PP_3775 Sarcosine oxidase, putative in Pseudomonas putida [Q88GE9]

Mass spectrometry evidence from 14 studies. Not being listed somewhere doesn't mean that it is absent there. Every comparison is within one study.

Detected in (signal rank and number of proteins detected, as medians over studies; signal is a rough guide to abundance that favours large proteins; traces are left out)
- cultured cells	#190 of 2000 (14 studies, middle half 92 to 660)

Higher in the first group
- CRISPRi of PP_0812, PP_0815 vs control strain, in Pseudomonas putida KT2440 isoprenol-producing CRISPRi strains: 88× (n=3)
- CRISPRi of PP_0812, PP_1769 vs control strain, in Pseudomonas putida KT2440 isoprenol-producing CRISPRi strains: 7× (n=3)
- CRISPRi of PP_0812, PP_4189 vs control strain, in Pseudomonas putida KT2440 isoprenol-producing CRISPRi strains: 33× (n=3)
- CRISPRi of PP_0813, PP_0814, PP_1769 vs control strain, in Pseudomonas putida KT2440 isoprenol-producing CRISPRi strains: 32× (n=3)
- CRISPRi of PP_0813, PP_0814 vs control strain, in Pseudomonas putida KT2440 isoprenol-producing CRISPRi strains: 9.7× (n=3)
- CRISPRi PP_0368+PP_0528+PP_0812 vs control strain, in Pseudomonas putida KT2440 CRISPRi strains engineered for isoprenol production: 4.2× (n=3)
- CRISPRi PP_0368+PP_0751+PP_0812+PP_0815 vs control strain, in Pseudomonas putida KT2440 CRISPRi strains engineered for isoprenol production: 2.7× (n=3)
- CRISPRi PP_0368+PP_0751+PP_4189 vs control strain, in Pseudomonas putida KT2440 CRISPRi strains engineered for isoprenol production: 2.9× (n=3)
- CRISPRi PP_0368+PP_0812+PP_0813+PP_0815 vs control strain, in Pseudomonas putida KT2440 CRISPRi strains engineered for isoprenol production: 6.2× (n=3); this study has 10 more such comparisons
- 30 mM NaF vs no NaF in PP_3125 deletion, in Pseudomonas putida KT2440 cells in early exponential growth: 1.6× (n=3)
- 0.2 mM NaF vs no NaF in crcB deletion, in Pseudomonas putida KT2440 cells in early exponential growth: 1.6× (n=3)

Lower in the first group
- gacA deletion vs parent strain, in engineered Pseudomonas putida KT2440 strain 2162 cells: quantified only in parent 2162 (n=4)
- L-malate added to D-alanine vs D-alanine alone, in engineered Pseudomonas putida KT2440 strain grown in M9 minimal medium: 6.8× (n=3)
- evolved strain LSM1 vs parental strain JE3692, both in glucose minimal medium, in cells of engineered Pseudomonas putida KT2440 strains: 10× (n=4)
- evolved strain LSM1 vs parental strain JE3692, both in high sugar mixture medium, in cells of engineered Pseudomonas putida KT2440 strains: 38× (n=4)
- high sugar mixture vs glucose minimal medium, evolved strain LSM1, in cells of engineered Pseudomonas putida KT2440 strains: 3.4× (n=4)
- acetate vs glucose as sole carbon source, in rhamnolipid-producing Pseudomonas putida JAG1 (KT2440 derivative) cells grown in M9 mineral medium: 4.3× (n=5)
- acetate-evolved clone vs parental strain, both grown in 100 mM acetate, in genome-reduced Pseudomonas putida KT2440 SEM1.4 cells grown on acetate minimal medium: quantified only in Parental (n=4)
- gacA E197K and fabB L77P double mutant vs parental strain, both grown in 100 mM acetate, in genome-reduced Pseudomonas putida KT2440 SEM1.4 cells grown on acetate minimal medium: quantified only in Parental (n=4)